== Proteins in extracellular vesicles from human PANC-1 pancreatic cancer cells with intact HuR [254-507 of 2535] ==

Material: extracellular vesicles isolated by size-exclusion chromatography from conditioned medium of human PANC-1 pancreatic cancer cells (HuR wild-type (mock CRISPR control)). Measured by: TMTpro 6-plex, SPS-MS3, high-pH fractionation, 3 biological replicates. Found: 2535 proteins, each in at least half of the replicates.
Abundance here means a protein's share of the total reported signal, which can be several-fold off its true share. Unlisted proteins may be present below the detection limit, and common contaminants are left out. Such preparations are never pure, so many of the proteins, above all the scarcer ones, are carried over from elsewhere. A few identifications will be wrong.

EEPD1 (Endonuclease/exonuclease/phosphatase family domain-containing protein 1): 0.074%; YES1 (Tyrosine-protein kinase Yes): 0.074%; ARF6 (ADP-ribosylation factor 6): 0.073%; RAB34 (Ras-related protein Rab-34): 0.073%; LIMA1 (LIM domain and actin-binding protein 1): 0.073%; MTHFD1 (C-1-tetrahydrofolate synthase, cytoplasmic): 0.073%; AKT2 (RAC-beta serine/threonine-protein kinase): 0.072%; SLC26A2 (Sulfate transporter): 0.072%; ATIC (Bifunctional purine biosynthesis protein ATIC): 0.072%; CTPS1 (CTP synthase 1): 0.071%; SLC7A5 (Large neutral amino acids transporter small subunit 1): 0.07%; PPA1 (Inorganic pyrophosphatase): 0.07%; NPM1 (Nucleophosmin): 0.07%; MYO10 (Unconventional myosin-X): 0.069%; AHCYL1 (S-adenosylhomocysteine hydrolase-like protein 1): 0.069%; PSMC4 (26S proteasome regulatory subunit 6B): 0.069%; RAB2A (Ras-related protein Rab-2A): 0.069%; EHD2 (EH domain-containing protein 2): 0.069%; RPL13A (Large ribosomal subunit protein uL13): 0.068%; RPS11 (Small ribosomal subunit protein uS17): 0.068%; CLU (Clusterin): 0.068%; TGM2 (Protein-glutamine gamma-glutamyltransferase 2): 0.068%; COL6A1 (Collagen alpha-1(VI) chain): 0.067%; STXBP3 (Syntaxin-binding protein 3): 0.067%; TUBA4A (Tubulin alpha-4A chain): 0.067%; PODXL (Podocalyxin): 0.067%; CAP1 (Adenylyl cyclase-associated protein 1): 0.066%.
PLP2 (Proteolipid protein 2): 0.066%; EIF4A1 (Eukaryotic initiation factor 4A-I): 0.066%; YKT6 (Synaptobrevin homolog YKT6): 0.066%; DBN1 (Drebrin): 0.066%; YWHAG (14-3-3 protein gamma): 0.065%; LIMS1 (LIM and senescent cell antigen-like-containing domain protein 1): 0.065%; NUDC (Nuclear migration protein nudC): 0.065%; UBR4 (E3 ubiquitin-protein ligase UBR4): 0.065%; IST1 (IST1 homolog): 0.065%; PSMD3 (26S proteasome non-ATPase regulatory subunit 3): 0.065%; RPS3 (Small ribosomal subunit protein uS3): 0.065%; MPP1 (55 kDa erythrocyte membrane protein): 0.064%; DNAJA1 (DnaJ homolog subfamily A member 1): 0.064%; NAPG (Gamma-soluble NSF attachment protein): 0.064%; TPBG (Trophoblast glycoprotein): 0.064%; XRCC6 (X-ray repair cross-complementing protein 6): 0.063%; PGD (6-phosphogluconate dehydrogenase, decarboxylating): 0.063%; ERBIN (Erbin): 0.063%; EIF5A (Eukaryotic translation initiation factor 5A-1): 0.062%; CLIC4 (Chloride intracellular channel protein 4): 0.062%; ACTBL2 (Beta-actin-like protein 2): 0.062%; IFITM1 (Interferon-induced transmembrane protein 1): 0.062%; ACTR3 (Actin-related protein 3): 0.062%; RARS1 (Arginine--tRNA ligase, cytoplasmic): 0.061%; EPHB2 (Ephrin type-B receptor 2): 0.061%; HNRNPU (Heterogeneous nuclear ribonucleoprotein U): 0.061%; HPCAL1 (Hippocalcin-like protein 1): 0.061%.
PLXND1 (Plexin-D1): 0.061%; XPO1 (Exportin-1): 0.06%; NPEPPS (Puromycin-sensitive aminopeptidase): 0.06%; HSP90B1 (Endoplasmin): 0.06%; RPS3A (Small ribosomal subunit protein eS1): 0.06%; AP2M1 (AP-2 complex subunit mu): 0.06%; ACTR2 (Actin-related protein 2): 0.059%; JAK1 (Tyrosine-protein kinase JAK1): 0.059%; KRT19 (Keratin, type I cytoskeletal 19): 0.058%; PSMD12 (26S proteasome non-ATPase regulatory subunit 12): 0.058%; NID2 (Nidogen-2): 0.058%; CYRIB (CYFIP-related Rac1 interactor B): 0.058%; PAK4 (Serine/threonine-protein kinase PAK 4): 0.058%; SOX6 (Transcription factor SOX-6): 0.058%; RAP2B (Ras-related protein Rap-2b): 0.057%; XRCC5 (X-ray repair cross-complementing protein 5): 0.057%; SLC12A2 (Solute carrier family 12 member 2): 0.057%; EHD4 (EH domain-containing protein 4): 0.057%; RPS2 (Small ribosomal subunit protein uS5): 0.057%; NHERF2 (Na(+)/H(+) exchange regulatory cofactor NHE-RF2): 0.057%; TPT1 (Translationally-controlled tumor protein): 0.057%; PYGL (Glycogen phosphorylase, liver form): 0.056%; CD55 (Complement decay-accelerating factor): 0.056%; VAT1 (Synaptic vesicle membrane protein VAT-1 homolog): 0.056%; EIF3A (Eukaryotic translation initiation factor 3 subunit A): 0.056%; HSPA4 (Heat shock 70 kDa protein 4): 0.056%; ANXA4 (Annexin A4): 0.055%.
CACNA2D1 (Voltage-dependent calcium channel subunit alpha-2/delta-1): 0.055%; TAGLN2 (Transgelin-2): 0.055%; LYN (Tyrosine-protein kinase Lyn): 0.055%; APP (Amyloid-beta precursor protein): 0.055%; ENG (Endoglin): 0.055%; CTSD (Cathepsin D): 0.055%; GART (Trifunctional purine biosynthetic protein adenosine-3): 0.054%; NHERF1 (Na(+)/H(+) exchange regulatory cofactor NHE-RF1): 0.054%; PGM1 (Phosphoglucomutase-1): 0.053%; S100A10 (Protein S100-A10): 0.053%; COMT (Catechol O-methyltransferase): 0.053%; STMN1 (Stathmin): 0.053%; SLC16A1 (Monocarboxylate transporter 1): 0.053%; TJP1 (Tight junction protein 1): 0.053%; PDIA3 (Protein disulfide-isomerase A3): 0.052%; RAB5B (Ras-related protein Rab-5B): 0.052%; ROR1 (Inactive tyrosine-protein kinase transmembrane receptor ROR1): 0.052%; NRP1 (Neuropilin-1): 0.052%; PTPRJ (Receptor-type tyrosine-protein phosphatase eta): 0.052%; BROX (BRO1 domain-containing protein BROX): 0.051%; SOD3 (Extracellular superoxide dismutase [Cu-Zn]): 0.051%; FERMT3 (Fermitin family homolog 3): 0.051%; CPNE8 (Copine-8): 0.051%; RAB13 (Ras-related protein Rab-13): 0.051%; CEP55 (Centrosomal protein of 55 kDa): 0.051%; EEF1A2 (Elongation factor 1-alpha 2): 0.051%; CCM2 (Cerebral cavernous malformations 2 protein): 0.051%.
KIF14 (Kinesin-like protein KIF14): 0.051%; ABCE1 (ATP-binding cassette sub-family E member 1): 0.051%; RAB1A (Ras-related protein Rab-1A): 0.051%; PCNA (Proliferating cell nuclear antigen): 0.051%; YWHAB (14-3-3 protein beta/alpha): 0.051%; PPP2R1A (Serine/threonine-protein phosphatase 2A 65 kDa regulatory subunit A alpha isoform): 0.051%; SLC2A1 (Solute carrier family 2, facilitated glucose transporter member 1): 0.051%; RUVBL1 (RuvB-like 1): 0.05%; S100A4 (Protein S100-A4): 0.05%; MACF1 (Microtubule-actin cross-linking factor 1, isoforms 1/2/3/4/5): 0.05%; CAB39 (Calcium-binding protein 39): 0.05%; ANXA7 (Annexin A7): 0.05%; PSMD11 (26S proteasome non-ATPase regulatory subunit 11): 0.05%; RACK1 (Small ribosomal subunit protein RACK1): 0.049%; S100A6 (Protein S100-A6): 0.049%; GARS1 (Glycine--tRNA ligase): 0.049%; RAP2C (Ras-related protein Rap-2c): 0.049%; FBLN1 (Fibulin-1): 0.049%; STAT3 (Signal transducer and activator of transcription 3): 0.048%; LSR (Lipolysis-stimulated lipoprotein receptor): 0.048%; ZC3HAV1 (Zinc finger CCCH-type antiviral protein 1): 0.048%; DARS1 (Aspartate--tRNA ligase, cytoplasmic): 0.048%; ANXA1 (Annexin A1): 0.048%; RPL18A (Large ribosomal subunit protein eL20): 0.047%; SNAP23 (Synaptosomal-associated protein 23): 0.047%; NCL (Nucleolin): 0.047%; PDIA4 (Protein disulfide-isomerase A4): 0.047%.
NAMPT (Nicotinamide phosphoribosyltransferase): 0.047%; CAPN1 (Calpain-1 catalytic subunit): 0.047%; PSMC1 (26S proteasome regulatory subunit 4): 0.047%; SLC4A2 (Anion exchange protein 2): 0.046%; PAK2 (Serine/threonine-protein kinase PAK 2): 0.046%; GSTP1 (Glutathione S-transferase P): 0.046%; LLGL2 (LLGL scribble cell polarity complex component 2): 0.046%; RHOA (Transforming protein RhoA): 0.046%; DNAJB1 (DnaJ homolog subfamily B member 1): 0.046%; PA2G4 (Proliferation-associated protein 2G4): 0.046%; TXN (Thioredoxin): 0.046%; ENPP1 (Ectonucleotide pyrophosphatase/phosphodiesterase family member 1): 0.046%; RAB21 (Ras-related protein Rab-21): 0.045%; DNAJA2 (DnaJ homolog subfamily A member 2): 0.045%; HSPH1 (Heat shock protein 105 kDa): 0.045%; AARS1 (Alanine--tRNA ligase, cytoplasmic): 0.045%; RPL7 (Large ribosomal subunit protein uL30): 0.045%; S100A11 (Protein S100-A11): 0.045%; CAD (Multifunctional protein CAD): 0.045%; CALR (Calreticulin): 0.044%; C4A (Complement C4-A): 0.044%; DSP (Desmoplakin): 0.044%; ADH5 (Alcohol dehydrogenase class-3): 0.044%; CSE1L (Exportin-2): 0.044%; GNA12 (Guanine nucleotide-binding protein subunit alpha-12): 0.044%; PSAP (Prosaposin): 0.043%; IDH1 (Isocitrate dehydrogenase [NADP] cytoplasmic): 0.043%.
CXADR (Coxsackievirus and adenovirus receptor): 0.043%; HYOU1 (Hypoxia up-regulated protein 1): 0.043%; LIPG (Endothelial lipase): 0.043%; DLG1 (Disks large homolog 1): 0.043%; PDCD10 (Programmed cell death protein 10): 0.043%; RPS4X (Small ribosomal subunit protein eS4, X isoform): 0.043%; TOP2A (DNA topoisomerase 2-alpha): 0.043%; SLC29A1 (Equilibrative nucleoside transporter 1): 0.043%; ABCC4 (ATP-binding cassette sub-family C member 4): 0.042%; CANX (Calnexin): 0.042%; PRPS1 (Ribose-phosphate pyrophosphokinase 1): 0.042%; VPS35 (Vacuolar protein sorting-associated protein 35): 0.042%; RPL8 (Large ribosomal subunit protein uL2): 0.042%; VARS1 (Valine--tRNA ligase): 0.042%; GNAI3 (Guanine nucleotide-binding protein G(i) subunit alpha-3): 0.042%; RNH1 (Ribonuclease inhibitor): 0.042%; GFPT1 (Glutamine--fructose-6-phosphate aminotransferase [isomerizing] 1): 0.042%; EIF3B (Eukaryotic translation initiation factor 3 subunit B): 0.042%; PAICS (Bifunctional phosphoribosylaminoimidazole carboxylase/phosphoribosylaminoimidazole succinocarboxamide synthetase): 0.042%; PAH (Phenylalanine-4-hydroxylase): 0.042%; MDH1 (Malate dehydrogenase, cytoplasmic): 0.041%; PANX1 (Pannexin-1): 0.041%; SLC38A1 (Sodium-coupled neutral amino acid symporter 1): 0.041%; SH3BP4 (SH3 domain-binding protein 4): 0.041%; BCAP31 (B-cell receptor-associated protein 31): 0.041%; HSPB1 (Heat shock protein beta-1): 0.041%; ST13 (Hsc70-interacting protein): 0.041%.
PLXNA1 (Plexin-A1): 0.041%; SYTL2 (Synaptotagmin-like protein 2): 0.041%; GLRX3 (Glutaredoxin-3): 0.041%; AIDA (Axin interactor, dorsalization-associated protein): 0.041%; HAPLN1 (Hyaluronan and proteoglycan link protein 1): 0.041%; MYL12B (Myosin regulatory light chain 12B): 0.04%; MOB1B (MOB kinase activator 1B): 0.04%; NARS1 (Asparagine--tRNA ligase, cytoplasmic): 0.04%; AP2B1 (AP-2 complex subunit beta): 0.04%; RAB14 (Ras-related protein Rab-14): 0.04%; RPL23 (Large ribosomal subunit protein uL14): 0.04%; CNDP2 (Cytosolic non-specific dipeptidase): 0.04%; NCSTN (Nicastrin): 0.04%; COPA (Coatomer subunit alpha): 0.04%; YARS1 (Tyrosine--tRNA ligase, cytoplasmic): 0.04%; EIF4G2 (Eukaryotic translation initiation factor 4 gamma 2): 0.04%; SLC5A3 (Sodium/myo-inositol cotransporter): 0.04%; RAB5C (Ras-related protein Rab-5C): 0.039%; SSC5D (Soluble scavenger receptor cysteine-rich domain-containing protein SSC5D): 0.039%; MYH10 (Myosin-10): 0.039%; EPB41L5 (Band 4.1-like protein 5): 0.039%; STX4 (Syntaxin-4): 0.039%; SND1 (Staphylococcal nuclease domain-containing protein 1): 0.039%; LGALS3 (Galectin-3): 0.039%; SLCO4A1 (Solute carrier organic anion transporter family member 4A1): 0.039%; SERPINB6 (Serpin B6): 0.039%; RPS16 (Small ribosomal subunit protein uS9): 0.039%.
CSNK1A1 (Casein kinase I isoform alpha): 0.039%; TXNRD1 (Thioredoxin reductase 1, cytoplasmic): 0.039%; PRDX5 (Peroxiredoxin-5, mitochondrial): 0.039%; IGF2R (Cation-independent mannose-6-phosphate receptor): 0.038%; SLC38A2 (Sodium-coupled neutral amino acid symporter 2): 0.038%; TWF1 (Twinfilin-1): 0.038%; TSG101 (Tumor susceptibility gene 101 protein): 0.038%; RPL10A (Large ribosomal subunit protein uL1): 0.038%; TSPAN15 (Tetraspanin-15): 0.038%; ANXA6 (Annexin A6): 0.038%; SCRIB (Protein scribble homolog): 0.037%; DHX9 (ATP-dependent RNA helicase A): 0.037%; RPS23 (Small ribosomal subunit protein uS12): 0.037%; PDLIM5 (PDZ and LIM domain protein 5): 0.037%; MAPRE2 (Microtubule-associated protein RP/EB family member 2): 0.037%; RPL7A (Large ribosomal subunit protein eL8): 0.037%; L1CAM (Neural cell adhesion molecule L1): 0.037%; KRIT1 (Krev interaction trapped protein 1): 0.037%; GPC1 (Glypican-1): 0.037%; TALDO1 (Transaldolase): 0.037%; TNFAIP2 (Tumor necrosis factor alpha-induced protein 2): 0.037%; SCARB1 (Scavenger receptor class B member 1): 0.037%; CAPN2 (Calpain-2 catalytic subunit): 0.037%; GSTO1 (Glutathione S-transferase omega-1): 0.036%; RUVBL2 (RuvB-like 2): 0.036%; FERMT2 (Fermitin family homolog 2): 0.036%; CD81 (CD81 antigen): 0.036%.
COPB1 (Coatomer subunit beta): 0.036%; CHMP1A (Charged multivesicular body protein 1a): 0.036%; SUPT5H (Transcription elongation factor SPT5): 0.036%; CIT (Citron Rho-interacting kinase): 0.036%; EEF1B2 (Elongation factor 1-beta): 0.036%; CHMP1B (Charged multivesicular body protein 1b): 0.036%; RPS9 (Small ribosomal subunit protein uS4): 0.036%; RPN1 (Dolichyl-diphosphooligosaccharide--protein glycosyltransferase subunit 1): 0.036%; DDX3X (ATP-dependent RNA helicase DDX3X): 0.036%; UAP1 (UDP-N-acetylhexosamine pyrophosphorylase): 0.036%; PLOD1 (Procollagen-lysine,2-oxoglutarate 5-dioxygenase 1): 0.035%.